# Equus caballus PDE6D – Retinal rod rhodopsin-sensitive cGMP 3',5'-cyclic phosphodiesterase subunit delta

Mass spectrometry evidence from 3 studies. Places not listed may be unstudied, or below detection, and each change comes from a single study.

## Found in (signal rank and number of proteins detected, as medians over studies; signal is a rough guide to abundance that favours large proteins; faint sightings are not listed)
  superficial digital flexor tendon	#1600 of 4600 (1 study)
  deep digital flexor tendon	#1700 of 3900 (1 study)
  common digital extensor tendon	#1800 of 3800 (1 study)
  right atrium	#1700 of 3000 (1 study)
  left atrium	#1700 of 3100 (1 study)
  left ventricle	#1700 of 2700 (1 study)
  articular cartilage	#2000 of 3000 (1 study)